Title: Peptide chain release factor RF2 (prfB) in Escherichia coli

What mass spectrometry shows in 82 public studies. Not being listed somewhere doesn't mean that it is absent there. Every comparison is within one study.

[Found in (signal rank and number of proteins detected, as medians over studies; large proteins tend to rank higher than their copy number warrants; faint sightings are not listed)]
• cultured cells (Escherichia coli with Escherichia virus T7); rank 250 of 2700 (1 study)
• cultured cells (Escherichia coli with Escherichia phage hildybeyeler); rank 370 of 2400 (1 study)
• cultured cells (Escherichia coli with Eggerthella lenta); rank 300 of 1300 (1 study)
• cultured cells; rank 330 of 1600 (70 studies, middle half 250 to 420)
• biofilm; rank 430 of 2100 (2 studies, 410 to 450)
• adhered cells; rank 310 of 1000 (1 study)
• cultured cells (Escherichia coli with Piromyces finnis); rank 500 of 1600 (1 study)
• SNU-C5 cells (Homo sapiens with Escherichia coli); rank 5100 of 9100 (1 study)

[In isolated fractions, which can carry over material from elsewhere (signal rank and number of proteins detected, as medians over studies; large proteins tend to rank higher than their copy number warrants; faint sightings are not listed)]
• cultured cells, 20S particles; rank 52 of 1100 (1 study)
• cultured cells, 30S ribosomal particles; rank 78 of 1000 (1 study)
• cultured cells, 40S particles; rank 110 of 1000 (1 study)
• cultured cells, OOPS interphase; rank 160 of 1100 (1 study)
• cultured cells, 50S ribosomal particles; rank 180 of 860 (1 study)
• cultured cells, membrane vesicles, gradient fraction 11; rank 320 of 1900 (1 study)
• culture medium (Escherichia phage lambda with Escherichia coli); rank 300 of 1500 (1 study)
• cultured cells, soluble fraction; rank 360 of 2100 (1 study)
• cultured cells, protein aggregates; rank 520 of 2400 (1 study)
• cultured cells, insoluble fraction; rank 500 of 1900 (3 studies, 300 to 560)

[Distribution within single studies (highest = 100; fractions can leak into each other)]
• fractions of cultured cells: membrane vesicles, gradient fraction 11 100, membrane vesicles, gradient fraction 10 60, membrane vesicles 58, membrane vesicles, gradient fraction 8 53, down to membrane vesicles, gradient fraction 4 33
• fractions of cultured cells: Tris-soluble fraction 100, Tris/Triton X-100-soluble fraction 14

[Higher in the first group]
• Escherichia coli BLR(DE3) cells grown in Luria Bertani broth; stationary phase (22 h) vs exponential phase (3 h): 1.8x (n=5)
• human SNU-C5 colorectal cancer cells; EPEC-0 infection (2 h) vs uninfected: 6.6x (n=2)
• human SNU-C5 colorectal cancer cells; EPEC-1 infection (2 h) vs uninfected: 33x (n=2)
• human SNU-C5 colorectal cancer cells; EPEC-2 infection (2 h) vs uninfected: 27x (n=2)
• human SNU-C5 colorectal cancer cells; EPEC-1 TirAA infection (2 h) vs uninfected: 41x (n=2)

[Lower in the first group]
• OOPS interphase (protein-RNA adducts) from UV-cross-linked Escherichia coli cells; RNase digestion vs no RNase: 2.6x (n=4)
• engineered formatotrophic Escherichia coli K4 strains carrying the mevalonate pathway plasmid; K4M* strain vs K4e parental strain, during mevalonate production: 1.6x (n=4)

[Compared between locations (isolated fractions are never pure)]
• Escherichia coli K-12 MG1655 cells grown in LB to early stationary phase; Tris/Triton X-100-soluble fraction vs Tris-soluble fraction: 4.7x lower (n=3)